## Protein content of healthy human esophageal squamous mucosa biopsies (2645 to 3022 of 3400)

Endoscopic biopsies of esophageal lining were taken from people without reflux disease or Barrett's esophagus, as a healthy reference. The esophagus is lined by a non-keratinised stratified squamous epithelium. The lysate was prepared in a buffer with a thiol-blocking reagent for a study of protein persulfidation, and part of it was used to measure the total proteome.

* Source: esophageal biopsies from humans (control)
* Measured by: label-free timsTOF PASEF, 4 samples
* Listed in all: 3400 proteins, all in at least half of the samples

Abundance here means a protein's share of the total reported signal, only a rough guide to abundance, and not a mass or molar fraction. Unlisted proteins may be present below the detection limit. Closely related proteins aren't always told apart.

| gene | protein id | protein | abundance (ppm) |
| --- | --- | --- | --- |
| COPG2 | Q9UBF2 | Coatomer subunit gamma-2 | 26 |
| STAP2 | Q9UGK3 | Signal-transducing adaptor protein 2 | 26 |
| ZFYVE19 | Q96K21 | Abscission/NoCut checkpoint regulator | 26 |
| NUDCD2 | Q8WVJ2 | NudC domain-containing protein 2 | 26 |
| DNAJC10 | Q8IXB1 | DnaJ homolog subfamily C member 10 | 26 |
| MICOS13 | Q5XKP0 | MICOS complex subunit MIC13 | 26 |
| DHRS7 | Q9Y394 | Dehydrogenase/reductase SDR family member 7 | 26 |
| UQCRQ | O14949 | Cytochrome b-c1 complex subunit 8 | 26 |
| MRPL23 | Q16540 | Large ribosomal subunit protein uL23m | 26 |
| TMEM126A | Q9H061 | Transmembrane protein 126A | 26 |
| WARS2 | Q9UGM6 | Tryptophan--tRNA ligase, mitochondrial | 26 |
| ANXA9 | O76027 | Annexin A9 | 26 |
| BPGM | P07738 | Bisphosphoglycerate mutase | 26 |
| SHPK | Q9UHJ6 | Sedoheptulokinase | 26 |
| HBS1L | Q9Y450 | HBS1-like protein | 26 |
| PPP5C | P53041 | Serine/threonine-protein phosphatase 5 | 26 |
| TTC22 | Q5TAA0 | Tetratricopeptide repeat protein 22 | 26 |
| SYNPO | Q8N3V7 | Synaptopodin | 26 |
| DUOX2 | Q9NRD8 | Dual oxidase 2 | 26 |
| ANKRD35 | Q8N283 | Ankyrin repeat domain-containing protein 35 | 26 |
| GALNT4 | Q8N4A0 | Polypeptide N-acetylgalactosaminyltransferase 4 | 26 |
| CZIB | Q9NWV4 | CXXC motif containing zinc binding protein | 26 |
| PMPCA | Q10713 | Mitochondrial-processing peptidase subunit alpha | 26 |
| GOLPH3L | Q9H4A5 | Golgi phosphoprotein 3-like | 26 |
| PAWR | Q96IZ0 | PRKC apoptosis WT1 regulator protein | 26 |
| CRACDL | Q6NV74 | CRACD-like protein | 26 |
| OAS3 | Q9Y6K5 | 2'-5'-oligoadenylate synthase 3 | 26 |
| MSI2 | Q96DH6 | RNA-binding protein Musashi homolog 2 | 26 |
| MAPT | P10636 | Microtubule-associated protein tau | 26 |
| TTC38 | Q5R3I4 | Tetratricopeptide repeat protein 38 | 25 |
| GATAD2B | Q8WXI9 | Transcriptional repressor p66-beta | 25 |
| POLR2D | O15514 | DNA-directed RNA polymerase II subunit RPB4 | 25 |
| RBM17 | Q96I25 | Splicing factor 45 | 25 |
| FTH1 | P02794 | Ferritin heavy chain | 25 |
| USP8 | P40818 | Ubiquitin carboxyl-terminal hydrolase 8 | 25 |
| FAF2 | Q96CS3 | FAS-associated factor 2 | 25 |
| MRPL48 | Q96GC5 | Large ribosomal subunit protein mL48 | 25 |
| SERPIND1 | P05546 | Heparin cofactor 2 | 25 |
| KDM3B | Q7LBC6 | Lysine-specific demethylase 3B | 25 |
| SEL1L | Q9UBV2 | Protein sel-1 homolog 1 | 25 |
| CNNM4 | Q6P4Q7 | Metal transporter CNNM4 | 25 |
| ERAP2 | Q6P179 | Endoplasmic reticulum aminopeptidase 2 | 25 |
| ENDOU | P21128 | Uridylate-specific endoribonuclease | 25 |
| ANP32E | Q9BTT0 | Acidic leucine-rich nuclear phosphoprotein 32 family member E | 25 |
| ERCC5 | P28715 | DNA excision repair protein ERCC-5 | 25 |
| GTF2F1 | P35269 | General transcription factor IIF subunit 1 | 25 |
| CTBP1 | Q13363 | C-terminal-binding protein 1 | 25 |
| PPID | Q08752 | Peptidyl-prolyl cis-trans isomerase D | 25 |
| ZCCHC8 | Q6NZY4 | Zinc finger CCHC domain-containing protein 8 | 25 |
| GNL1 | P36915 | Guanine nucleotide-binding protein-like 1 | 25 |
| THOP1 | P52888 | Thimet oligopeptidase | 25 |
| SEC24A | O95486 | Protein transport protein Sec24A | 25 |
| RABEP2 | Q9H5N1 | Rab GTPase-binding effector protein 2 | 25 |
| SRXN1 | Q9BYN0 | Sulfiredoxin-1 | 25 |
| GMFG | O60234 | Glia maturation factor gamma | 25 |
| KRT24 | Q2M2I5 | Keratin, type I cytoskeletal 24 | 25 |
| GMPR2 | Q9P2T1 | GMP reductase 2 | 25 |
| DOCK6 | Q96HP0 | Dedicator of cytokinesis protein 6 | 25 |
| CD14 | P08571 | Monocyte differentiation antigen CD14 | 25 |
| TINAGL1 | Q9GZM7 | Tubulointerstitial nephritis antigen-like | 25 |
| TBC1D5 | Q92609 | TBC1 domain family member 5 | 25 |
| PRKAG1 | P54619 | 5'-AMP-activated protein kinase subunit gamma-1 | 25 |
| GLB1 | P16278 | Beta-galactosidase | 25 |
| CORO7 | P57737 | Coronin-7 | 25 |
| AGFG2 | O95081 | Arf-GAP domain and FG repeat-containing protein 2 | 25 |
| ATP6V0A1 | Q93050 | V-type proton ATPase 116 kDa subunit a 1 | 25 |
| CAPN9 | O14815 | Calpain-9 | 25 |
| C8A | P07357 | Complement component C8 alpha chain | 24 |
| STXBP3 | O00186 | Syntaxin-binding protein 3 | 24 |
| AP2B1 | P63010 | AP-2 complex subunit beta | 24 |
| PATL1 | Q86TB9 | Protein PAT1 homolog 1 | 24 |
| CCDC93 | Q567U6 | Coiled-coil domain-containing protein 93 | 24 |
| RFC3 | P40938 | Replication factor C subunit 3 | 24 |
| SACM1L | Q9NTJ5 | Phosphatidylinositol-3-phosphatase SAC1 | 24 |
| CMBL | Q96DG6 | Carboxymethylenebutenolidase homolog | 24 |
| TXN2 | Q99757 | Thioredoxin, mitochondrial | 24 |
| RAB35 | Q15286 | Ras-related protein Rab-35 | 24 |
| FKBP9 | O95302 | Peptidyl-prolyl cis-trans isomerase FKBP9 | 24 |
| FKBP5 | Q13451 | Peptidyl-prolyl cis-trans isomerase FKBP5 | 24 |
| GPS1 | Q13098 | COP9 signalosome complex subunit 1 | 24 |
| GOPC | Q9HD26 | Golgi-associated PDZ and coiled-coil motif-containing protein | 24 |
| TMPRSS11E | Q9UL52 | Transmembrane protease serine 11E | 24 |
| CTSS | P25774 | Cathepsin S | 24 |
| UBR4 | Q5T4S7 | E3 ubiquitin-protein ligase UBR4 | 24 |
| PTPN12 | Q05209 | Tyrosine-protein phosphatase non-receptor type 12 | 24 |
| TRIP12 | Q14669 | E3 ubiquitin-protein ligase TRIP12 | 24 |
| PIP | P12273 | Prolactin-inducible protein | 24 |
| DCUN1D1 | Q96GG9 | DCN1-like protein 1 | 24 |
| SCPEP1 | Q9HB40 | Retinoid-inducible serine carboxypeptidase | 24 |
| SLC27A3 | Q5K4L6 | Long-chain fatty acid transport protein 3 | 24 |
| CNOT3 | O75175 | CCR4-NOT transcription complex subunit 3 | 24 |
| KRI1 | Q8N9T8 | Protein KRI1 homolog | 24 |
| ANKS1A | Q92625 | Ankyrin repeat and SAM domain-containing protein 1A | 24 |
| UFD1 | Q92890 | Ubiquitin recognition factor in ER-associated degradation protein 1 | 24 |
| RBMXL1 | Q96E39 | RNA binding motif protein, X-linked-like-1 | 24 |
| GSDMB | Q8TAX9 | Gasdermin-B | 24 |
| ZMPSTE24 | O75844 | CAAX prenyl protease 1 homolog | 24 |
| IGHV5-51 | A0A0C4DH38 | Immunoglobulin heavy variable 5-51 | 24 |
| ATP6AP1 | Q15904 | V-type proton ATPase subunit S1 | 24 |
| CTTNBP2NL | Q9P2B4 | CTTNBP2 N-terminal-like protein | 24 |
| LHPP | Q9H008 | Phospholysine phosphohistidine inorganic pyrophosphate phosphatase | 24 |
| ANKHD1 | Q8IWZ3 | Ankyrin repeat and KH domain-containing protein 1 | 24 |
| THBS1 | P07996 | Thrombospondin-1 | 24 |
| PIK3R2 | O00459 | Phosphatidylinositol 3-kinase regulatory subunit beta | 24 |
| MRPS9 | P82933 | Small ribosomal subunit protein uS9m | 24 |
| DDX54 | Q8TDD1 | ATP-dependent RNA helicase DDX54 | 23 |
| OLFM4 | Q6UX06 | Olfactomedin-4 | 23 |
| U2SURP | O15042 | U2 snRNP-associated SURP motif-containing protein | 23 |
| RHPN2 | Q8IUC4 | Rhophilin-2 | 23 |
| HAGH | Q16775 | Hydroxyacylglutathione hydrolase, mitochondrial | 23 |
| PPCS | Q9HAB8 | Phosphopantothenate--cysteine ligase | 23 |
| RCN2 | Q14257 | Reticulocalbin-2 | 23 |
| PRPSAP2 | O60256 | Phosphoribosyl pyrophosphate synthase-associated protein 2 | 23 |
| SNX17 | Q15036 | Sorting nexin-17 | 23 |
| VAMP2 | P63027 | Vesicle-associated membrane protein 2 | 23 |
| FNBP1L | Q5T0N5 | Formin-binding protein 1-like | 23 |
| ISG15 | P05161 | Ubiquitin-like protein ISG15 | 23 |
| SELENOO | Q9BVL4 | Protein adenylyltransferase SelO, mitochondrial | 23 |
| AAMDC | Q9H7C9 | Mth938 domain-containing protein | 23 |
| SEPHS1 | P49903 | Selenide, water dikinase 1 | 23 |
| NBEAL2 | Q6ZNJ1 | Neurobeachin-like protein 2 | 23 |
| UBE2O | Q9C0C9 | (E3-independent) E2 ubiquitin-conjugating enzyme | 23 |
| TERF2IP | Q9NYB0 | Telomeric repeat-binding factor 2-interacting protein 1 | 23 |
| CWC27 | Q6UX04 | Spliceosome-associated protein CWC27 homolog | 23 |
| SERPINA4 | P29622 | Kallistatin | 23 |
| BAG5 | Q9UL15 | BAG family molecular chaperone regulator 5 | 23 |
| PTRHD1 | Q6GMV3 | Putative peptidyl-tRNA hydrolase PTRHD1 | 23 |
| FBLN2 | P98095 | Fibulin-2 | 23 |
| USP15 | Q9Y4E8 | Ubiquitin carboxyl-terminal hydrolase 15 | 23 |
| DHRS9 | Q9BPW9 | Dehydrogenase/reductase SDR family member 9 | 23 |
| HDHD5 | Q9BXW7 | Haloacid dehalogenase-like hydrolase domain-containing 5 | 23 |
| JCHAIN | P01591 | Immunoglobulin J chain | 23 |
| CSRP2 | Q16527 | Cysteine and glycine-rich protein 2 | 23 |
| RAP1GDS1 | P52306 | Rap1 GTPase-GDP dissociation stimulator 1 | 23 |
| CDH3 | P22223 | Cadherin-3 | 23 |
| C1QC | P02747 | Complement C1q subcomponent subunit C | 23 |
| TAOK3 | Q9H2K8 | Serine/threonine-protein kinase TAO3 | 23 |
| REXO2 | Q9Y3B8 | Oligoribonuclease, mitochondrial | 23 |
| DMKN | Q6E0U4 | Dermokine | 23 |
| EMG1 | Q92979 | Ribosomal RNA small subunit methyltransferase NEP1 | 23 |
| C2 | P06681 | Complement C2 | 23 |
| PDK1 | Q15118 | [Pyruvate dehydrogenase (acetyl-transferring)] kinase isozyme 1, mitochondrial | 23 |
| UBA6 | A0AVT1 | Ubiquitin-like modifier-activating enzyme 6 | 22 |
| CDC42EP1 | Q00587 | Cdc42 effector protein 1 | 22 |
| RAB21 | Q9UL25 | Ras-related protein Rab-21 | 22 |
| TP53BP1 | Q12888 | TP53-binding protein 1 | 22 |
| NUDT9 | Q9BW91 | ADP-ribose pyrophosphatase, mitochondrial | 22 |
| BORCS5 | Q969J3 | BLOC-1-related complex subunit 5 | 22 |
| CLMN | Q96JQ2 | Calmin | 22 |
| RPRD2 | Q5VT52 | Regulation of nuclear pre-mRNA domain-containing protein 2 | 22 |
| ATXN3 | P54252 | Ataxin-3 | 22 |
| HTT | P42858 | Huntingtin | 22 |
| STAM | Q92783 | Signal transducing adapter molecule 1 | 22 |
| COPS2 | P61201 | COP9 signalosome complex subunit 2 | 22 |
| RPE | Q96AT9 | Ribulose-phosphate 3-epimerase | 22 |
| DUSP23 | Q9BVJ7 | Dual specificity protein phosphatase 23 | 22 |
| EIF2B2 | P49770 | Translation initiation factor eIF2B subunit beta | 22 |
| MTIF2 | P46199 | Translation initiation factor IF-2, mitochondrial | 22 |
| PDCL3 | Q9H2J4 | Phosducin-like protein 3 | 22 |
| SARS2 | Q9NP81 | Serine--tRNA ligase, mitochondrial | 22 |
| PPIG | Q13427 | Peptidyl-prolyl cis-trans isomerase G | 22 |
| DDB2 | Q92466 | DNA damage-binding protein 2 | 22 |
| SEC11A | P67812 | Signal peptidase complex catalytic subunit SEC11A | 22 |
| BPNT1 | O95861 | 3'(2'),5'-bisphosphate nucleotidase 1 | 22 |
| TBC1D4 | O60343 | TBC1 domain family member 4 | 22 |
| ADGRL2 | O95490 | Adhesion G protein-coupled receptor L2 | 22 |
| SORBS3 | O60504 | Vinexin | 22 |
| UACA | Q9BZF9 | Uveal autoantigen with coiled-coil domains and ankyrin repeats | 22 |
| IGF2BP2 | Q9Y6M1 | Insulin-like growth factor 2 mRNA-binding protein 2 | 22 |
| YLPM1 | P49750 | YLP motif-containing protein 1 | 22 |
| STRBP | Q96SI9 | Spermatid perinuclear RNA-binding protein | 22 |
| PNPLA6 | Q8IY17 | Patatin-like phospholipase domain-containing protein 6 | 22 |
| MOV10 | Q9HCE1 | Helicase MOV-10 | 22 |
| ENOPH1 | Q9UHY7 | Enolase-phosphatase E1 | 22 |
| IGF2R | P11717 | Cation-independent mannose-6-phosphate receptor | 22 |
| PPP2R1B | P30154 | Serine/threonine-protein phosphatase 2A 65 kDa regulatory subunit A beta isoform | 22 |
| DNAJC17 | Q9NVM6 | DnaJ homolog subfamily C member 17 | 22 |
| ABRAXAS2 | Q15018 | BRISC complex subunit Abraxas 2 | 22 |
| COG3 | Q96JB2 | Conserved oligomeric Golgi complex subunit 3 | 22 |
| SZRD1 | Q7Z422 | SUZ RNA-binding domain-containing | 22 |
| FERMT2 | Q96AC1 | Fermitin family homolog 2 | 22 |
| SDF2L1 | Q9HCN8 | Stromal cell-derived factor 2-like protein 1 | 22 |
| LSS | P48449 | Lanosterol synthase | 22 |
| EPN3 | Q9H201 | Epsin-3 | 22 |
| NAXE | Q8NCW5 | NAD(P)H-hydrate epimerase | 22 |
| SLC25A12 | O75746 | Electrogenic aspartate/glutamate antiporter SLC25A12, mitochondrial | 21 |
| TSFM | P43897 | Elongation factor Ts, mitochondrial | 21 |
| RRP9 | O43818 | U3 small nucleolar RNA-interacting protein 2 | 21 |
| SIRT5 | Q9NXA8 | NAD-dependent protein deacylase sirtuin-5, mitochondrial | 21 |
| MFN2 | O95140 | Mitofusin-2 | 21 |
| BCL10 | O95999 | B-cell lymphoma/leukemia 10 | 21 |
| CDC42BPG | Q6DT37 | Serine/threonine-protein kinase MRCK gamma | 21 |
| CAMSAP3 | Q9P1Y5 | Calmodulin-regulated spectrin-associated protein 3 | 21 |
| EHHADH | Q08426 | Peroxisomal bifunctional enzyme | 21 |
| MRPS18B | Q9Y676 | Small ribosomal subunit protein mS40 | 21 |
| ITGA3 | P26006 | Integrin alpha-3 | 21 |
| GTPBP4 | Q9BZE4 | GTP-binding protein 4 | 21 |
| TRPM4 | Q8TD43 | Transient receptor potential cation channel subfamily M member 4 | 21 |
| EFNB1 | P98172 | Ephrin-B1 | 21 |
| MINDY1 | Q8N5J2 | Ubiquitin carboxyl-terminal hydrolase MINDY-1 | 21 |
| SLC39A11 | Q8N1S5 | Zinc transporter ZIP11 | 21 |
| BAZ1B | Q9UIG0 | Tyrosine-protein kinase BAZ1B | 21 |
| CRLF3 | Q8IUI8 | Cytokine receptor-like factor 3 | 21 |
| PDPK1 | O15530 | 3-phosphoinositide-dependent protein kinase 1 | 21 |
| AHCTF1 | Q8WYP5 | Protein ELYS | 21 |
| ATAD3A | Q9NVI7 | ATPase family AAA domain-containing protein 3A | 21 |
| UBFD1 | O14562 | Ubiquitin domain-containing protein UBFD1 | 21 |
| GBF1 | Q92538 | Golgi-specific brefeldin A-resistance guanine nucleotide exchange factor 1 | 21 |
| HLA-E | P13747 | HLA class I histocompatibility antigen, alpha chain E | 21 |
| CARMIL1 | Q5VZK9 | F-actin-uncapping protein LRRC16A | 21 |
| SRC | P12931 | Proto-oncogene tyrosine-protein kinase Src | 21 |
| PLBD1 | Q6P4A8 | Phospholipase B-like 1 | 21 |
| AKT1S1 | Q96B36 | Proline-rich AKT1 substrate 1 | 21 |
| FKBP11 | Q9NYL4 | Peptidyl-prolyl cis-trans isomerase FKBP11 | 21 |
| GALM | Q96C23 | Galactose mutarotase | 21 |
| FARP2 | O94887 | FERM, ARHGEF and pleckstrin domain-containing protein 2 | 21 |
| PPP1R21 | Q6ZMI0 | Protein phosphatase 1 regulatory subunit 21 | 21 |
| MBOAT7 | Q96N66 | Membrane-bound acylglycerophosphatidylinositol O-acyltransferase MBOAT7 | 21 |
| TSPO | P30536 | Translocator protein | 21 |
| PRPSAP1 | Q14558 | Phosphoribosyl pyrophosphate synthase-associated protein 1 | 21 |
| ITCH | Q96J02 | E3 ubiquitin-protein ligase Itchy homolog | 21 |
| MRPS25 | P82663 | Small ribosomal subunit protein mS25 | 21 |
| RGS10 | O43665 | Regulator of G-protein signaling 10 | 21 |
| RRAS | P10301 | Ras-related protein R-Ras | 21 |
| PHPT1 | Q9NRX4 | 14 kDa phosphohistidine phosphatase | 21 |
| SLC1A4 | P43007 | Neutral amino acid transporter A | 21 |
| TNPO1 | Q92973 | Transportin-1 | 21 |
| TMTC3 | Q6ZXV5 | Protein O-mannosyl-transferase TMTC3 | 21 |
| CYB5R2 | Q6BCY4 | NADH-cytochrome b5 reductase 2 | 21 |
| MYO7B | Q6PIF6 | Unconventional myosin-VIIb | 21 |
| CHLSN | Q9BRJ6 | Protein cholesin | 21 |
| RBM7 | Q9Y580 | RNA-binding protein 7 | 21 |
| RBBP7 | Q16576 | Histone-binding protein RBBP7 | 21 |
| COMMD1 | Q8N668 | COMM domain-containing protein 1 | 21 |
| RBM15 | Q96T37 | RNA-binding protein 15 | 21 |
| NADK2 | Q4G0N4 | NAD kinase 2, mitochondrial | 21 |
| DNAJA3 | Q96EY1 | DnaJ homolog subfamily A member 3, mitochondrial | 21 |
| NAE1 | Q13564 | NEDD8-activating enzyme E1 regulatory subunit | 21 |
| HMBS | P08397 | Porphobilinogen deaminase | 21 |
| COQ5 | Q5HYK3 | 2-methoxy-6-polyprenyl-1,4-benzoquinol methylase, mitochondrial | 21 |
| SASH1 | O94885 | SAM and SH3 domain-containing protein 1 | 21 |
| WASHC2A | Q641Q2 | WASH complex subunit 2A | 21 |
| APOBR | Q0VD83 | Apolipoprotein B receptor | 21 |
| AGPAT5 | Q9NUQ2 | 1-acyl-sn-glycerol-3-phosphate acyltransferase epsilon | 20 |
| RELA | Q04206 | Transcription factor p65 | 20 |
| ANKFY1 | Q9P2R3 | Rabankyrin-5 | 20 |
| GAPVD1 | Q14C86 | GTPase-activating protein and VPS9 domain-containing protein 1 | 20 |
| RMDN3 | Q96TC7 | Regulator of microtubule dynamics protein 3 | 20 |
| CYSRT1 | A8MQ03 | Cysteine-rich tail protein 1 | 20 |
| MALT1 | Q9UDY8 | Mucosa-associated lymphoid tissue lymphoma translocation protein 1 | 20 |
| CCDC168 | Q8NDH2 | Leucine-rich repeat transmembrane protein CCDC168 | 20 |
| ZW10 | O43264 | Centromere/kinetochore protein zw10 homolog | 20 |
| SERPINB8 | P50452 | Serpin B8 | 20 |
| CHCHD6 | Q9BRQ6 | MICOS complex subunit MIC25 | 20 |
| IGSF8 | Q969P0 | Immunoglobulin superfamily member 8 | 20 |
| TM9SF2 | Q99805 | Transmembrane 9 superfamily member 2 | 20 |
| APP | P05067 | Amyloid-beta precursor protein | 20 |
| CACTIN | Q8WUQ7 | Splicing factor Cactin | 20 |
| FUT2 | Q10981 | Galactoside alpha-(1,2)-fucosyltransferase 2 | 20 |
| KRT74 | Q7RTS7 | Keratin, type II cytoskeletal 74 | 20 |
| PNLIP | P16233 | Pancreatic triacylglycerol lipase | 20 |
| ENAH | Q8N8S7 | Protein enabled homolog | 20 |
| PDZD8 | Q8NEN9 | PDZ domain-containing protein 8 | 20 |
| DLG3 | Q92796 | Disks large homolog 3 | 20 |
| NAT10 | Q9H0A0 | RNA cytidine acetyltransferase | 20 |
| RIOK3 | O14730 | Serine/threonine-protein kinase RIO3 | 20 |
| UBLCP1 | Q8WVY7 | Ubiquitin-like domain-containing CTD phosphatase 1 | 20 |
| CPA1 | P15085 | Carboxypeptidase A1 | 20 |
| COG4 | Q9H9E3 | Conserved oligomeric Golgi complex subunit 4 | 20 |
| FMR1 | Q06787 | Fragile X messenger ribonucleoprotein 1 | 20 |
| GTF2F2 | P13984 | General transcription factor IIF subunit 2 | 20 |
| AOC1 | P19801 | Diamine oxidase [copper-containing] | 20 |
| NPC2 | P61916 | NPC intracellular cholesterol transporter 2 | 20 |
| PFKFB2 | O60825 | 6-phosphofructo-2-kinase/fructose-2,6-bisphosphatase 2 | 20 |
| MZT2B | Q6NZ67 | Mitotic-spindle organizing protein 2B | 20 |
| HK2 | P52789 | Hexokinase-2 | 20 |
| FMNL1 | O95466 | Formin-like protein 1 | 20 |
| SDCBP | O00560 | Syntenin-1 | 20 |
| CA12 | O43570 | Carbonic anhydrase 12 | 20 |
| SNX4 | O95219 | Sorting nexin-4 | 20 |
| MAN2B1 | O00754 | Lysosomal alpha-mannosidase | 20 |
| ARFGEF2 | Q9Y6D5 | Brefeldin A-inhibited guanine nucleotide-exchange protein 2 | 20 |
| ITPR2 | Q14571 | Inositol 1,4,5-trisphosphate-gated calcium channel ITPR2 | 20 |
| ERLEC1 | Q96DZ1 | Endoplasmic reticulum lectin 1 | 20 |
| CLPTM1 | O96005 | Putative lipid scramblase CLPTM1 | 20 |
| PRPF4 | O43172 | U4/U6 small nuclear ribonucleoprotein Prp4 | 20 |
| C11orf98 | E9PRG8 | Uncharacterized protein C11orf98 | 20 |
| VCPIP1 | Q96JH7 | Deubiquitinating protein VCPIP1 | 20 |
| FOSL2 | P15408 | Fos-related antigen 2 | 20 |
| ENDOG | Q14249 | Endonuclease G, mitochondrial | 20 |
| PSMD8 | P48556 | 26S proteasome non-ATPase regulatory subunit 8 | 20 |
| DEF6 | Q9H4E7 | Differentially expressed in FDCP 6 homolog | 20 |
| PPP1R12C | Q9BZL4 | Protein phosphatase 1 regulatory subunit 12C | 20 |
| MRPS35 | P82673 | Small ribosomal subunit protein mS35 | 20 |
| EIF4G3 | O43432 | Eukaryotic translation initiation factor 4 gamma 3 | 20 |
| NDUFB1 | O75438 | NADH dehydrogenase [ubiquinone] 1 beta subcomplex subunit 1 | 19 |
| PCOLCE | Q15113 | Procollagen C-endopeptidase enhancer 1 | 19 |
| DLGAP4 | Q9Y2H0 | Disks large-associated protein 4 | 19 |
| TNFAIP2 | Q03169 | Tumor necrosis factor alpha-induced protein 2 | 19 |
| PPIH | O43447 | Peptidyl-prolyl cis-trans isomerase H | 19 |
| PRPS2 | P11908 | Ribose-phosphate pyrophosphokinase 2 | 19 |
| NUP133 | Q8WUM0 | Nuclear pore complex protein Nup133 | 19 |
| RAP2B | P61225 | Ras-related protein Rap-2b | 19 |
| LUZP1 | Q86V48 | Leucine zipper protein 1 | 19 |
| RTCA | O00442 | RNA 3'-terminal phosphate cyclase | 19 |
| ACAD8 | Q9UKU7 | Isobutyryl-CoA dehydrogenase, mitochondrial | 19 |
| BCAM | P50895 | Basal cell adhesion molecule | 19 |
| CORO2A | Q92828 | Coronin-2A | 19 |
| LRPAP1 | P30533 | Alpha-2-macroglobulin receptor-associated protein | 19 |
| PROS1 | P07225 | Vitamin K-dependent protein S | 19 |
| SURF1 | Q15526 | Surfeit locus protein 1 | 19 |
| LACTB | P83111 | Serine beta-lactamase-like protein LACTB, mitochondrial | 19 |
| VPS36 | Q86VN1 | Vacuolar protein-sorting-associated protein 36 | 19 |
| NECAP1 | Q8NC96 | Adaptin ear-binding coat-associated protein 1 | 19 |
| ZDHHC5 | Q9C0B5 | Palmitoyltransferase ZDHHC5 | 19 |
| TSR1 | Q2NL82 | Pre-rRNA-processing protein TSR1 homolog | 19 |
| PTGS1 | P23219 | Prostaglandin G/H synthase 1 | 19 |
| CDC42BPB | Q9Y5S2 | Serine/threonine-protein kinase MRCK beta | 19 |
| BCL2L13 | Q9BXK5 | Bcl-2-like protein 13 | 19 |
| CTSA | P10619 | Lysosomal protective protein | 19 |
| GDPD3 | Q7L5L3 | Lysophospholipase D GDPD3 | 19 |
| COG2 | Q14746 | Conserved oligomeric Golgi complex subunit 2 | 19 |
| DIP2A | Q14689 | Disco-interacting protein 2 homolog A | 19 |
| MAP2K6 | P52564 | Dual specificity mitogen-activated protein kinase kinase 6 | 19 |
| DNAJC1 | Q96KC8 | DnaJ homolog subfamily C member 1 | 19 |
| LEG1 | Q6P5S2 | Protein LEG1 homolog | 19 |
| MAP2K4 | P45985 | Dual specificity mitogen-activated protein kinase kinase 4 | 19 |
| MYZAP | P0CAP1 | Myocardial zonula adherens protein | 19 |
| GCC2 | Q8IWJ2 | GRIP and coiled-coil domain-containing protein 2 | 19 |
| LNPEP | Q9UIQ6 | Leucyl-cystinyl aminopeptidase | 19 |
| CNOT9 | Q92600 | CCR4-NOT transcription complex subunit 9 | 19 |
| SEC13 | P55735 | Protein SEC13 homolog | 19 |
| STAMBP | O95630 | STAM-binding protein | 19 |
| PHF3 | Q92576 | PHD finger protein 3 | 19 |
| PLVAP | Q9BX97 | Plasmalemma vesicle-associated protein | 19 |
| NUP43 | Q8NFH3 | Nucleoporin Nup43 | 19 |
| CGNL1 | Q0VF96 | Cingulin-like protein 1 | 19 |
| NT5C3A | Q9H0P0 | Cytosolic 5'-nucleotidase 3A | 19 |
| GTPBP1 | O00178 | GTP-binding protein 1 | 19 |
| RBP1 | P09455 | Retinol-binding protein 1 | 19 |
| ARHGEF12 | Q9NZN5 | Rho guanine nucleotide exchange factor 12 | 19 |
| CBFB | Q13951 | Core-binding factor subunit beta | 19 |
| FAM83F | Q8NEG4 | Protein FAM83F | 19 |
| GAN | Q9H2C0 | Gigaxonin | 19 |
| ITGB2 | P05107 | Integrin beta-2 | 19 |
| UBXN7 | O94888 | UBX domain-containing protein 7 | 19 |
| YES1 | P07947 | Tyrosine-protein kinase Yes | 19 |
| TMEM214 | Q6NUQ4 | Transmembrane protein 214 | 19 |
| GALNT3 | Q14435 | Polypeptide N-acetylgalactosaminyltransferase 3 | 19 |
| GNL3 | Q9BVP2 | Guanine nucleotide-binding protein-like 3 | 19 |
| DHODH | Q02127 | Dihydroorotate dehydrogenase (quinone), mitochondrial | 19 |
| RTF2 | Q9BY42 | Replication termination factor 2 | 19 |
| MNDA | P41218 | Myeloid cell nuclear differentiation antigen | 19 |
| PYCR1 | P32322 | Pyrroline-5-carboxylate reductase 1, mitochondrial | 19 |
| DDX18 | Q9NVP1 | ATP-dependent RNA helicase DDX18 | 18 |
| ARFIP2 | P53365 | Arfaptin-2 | 18 |
| MRPS28 | Q9Y2Q9 | Small ribosomal subunit protein bS1m | 18 |
| CLASP2 | O75122 | CLIP-associating protein 2 | 18 |
| SEC24D | O94855 | Protein transport protein Sec24D | 18 |
| NUBPL | Q8TB37 | Iron-sulfur cluster transfer protein NUBPL | 18 |
| SUOX | P51687 | Sulfite oxidase, mitochondrial | 18 |
| MRE11 | P49959 | Double-strand break repair protein MRE11 | 18 |
| PUM1 | Q14671 | Pumilio homolog 1 | 18 |
| AP3M1 | Q9Y2T2 | AP-3 complex subunit mu-1 | 18 |
| PDZD11 | Q5EBL8 | PDZ domain-containing protein 11 | 18 |
| COG5 | Q9UP83 | Conserved oligomeric Golgi complex subunit 5 | 18 |
| RDH13 | Q8NBN7 | Retinol dehydrogenase 13 | 18 |
| MRPL43 | Q8N983 | Large ribosomal subunit protein mL43 | 18 |
| MRPS27 | Q92552 | Small ribosomal subunit protein mS27 | 18 |
| ZC3H11A | O75152 | Zinc finger CCCH domain-containing protein 11A | 18 |
| PLD1 | Q13393 | Phospholipase D1 | 18 |
| EPHA1 | P21709 | Ephrin type-A receptor 1 | 18 |
| PTGIS | Q16647 | Prostacyclin synthase | 18 |
| RIPK3 | Q9Y572 | Receptor-interacting serine/threonine-protein kinase 3 | 18 |
| MMAB | Q96EY8 | Corrinoid adenosyltransferase MMAB | 18 |
| S100P | P25815 | Protein S100-P | 18 |
| PRRC2B | Q5JSZ5 | Protein PRRC2B | 18 |
| CCDC66 | A2RUB6 | Coiled-coil domain-containing protein 66 | 18 |